# PRDX4 – thioredoxin-dependent peroxiredoxin in Macaca mulatta

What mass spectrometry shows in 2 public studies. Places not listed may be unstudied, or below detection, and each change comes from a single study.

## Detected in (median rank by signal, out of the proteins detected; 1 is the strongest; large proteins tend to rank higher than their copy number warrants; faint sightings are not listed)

- pituitary gland [no. 540 of 7200 (1 study)]
- ovary [no. 440 of 4400 (1 study)]
- cecum [no. 680 of 6500 (1 study)]
- duodenum [no. 690 of 5900 (1 study)]
- stomach [no. 760 of 6600 (1 study)]
- fallopian tube [no. 750 of 6400 (1 study)]
- skin of back [no. 760 of 5300 (1 study)]
- uterus [no. 770 of 4800 (1 study)]
- adrenal gland [no. 970 of 7100 (1 study)]
- liver [no. 840 of 4900 (1 study)]
- ileocecum [no. 900 of 5300 (1 study)]
- femoral vein [no. 800 of 3300 (1 study)]
- thyroid gland [no. 1000 of 5000 (1 study)]
- facial skin [no. 920 of 3400 (1 study)]
- carotid artery [no. 1100 of 4500 (1 study)]
- aortic arch [no. 1100 of 4800 (1 study)]
- femoral artery [no. 990 of 3500 (1 study)]
- thymus [no. 1500 of 6800 (1 study)]
- lung [no. 1600 of 6200 (1 study)]
- spleen [no. 1800 of 6400 (1 study)]
- skeletal muscle [no. 1000 of 2000 (1 study)]
- seminal plasma [no. 1000 of 1600 (1 study)]
- kidney [no. 2000 of 5900 (1 study)]
- hypothalamus [no. 2100 of 6100 (1 study)]
- hippocampus [no. 2200 of 5800 (1 study)]
- heart [no. 1900 of 3300 (1 study)]
- superior temporal gyrus [no. 2600 of 6000 (1 study)]
- supramarginal gyrus [no. 2600 of 6200 (1 study)]
- frontal pole [no. 2600 of 6000 (1 study)]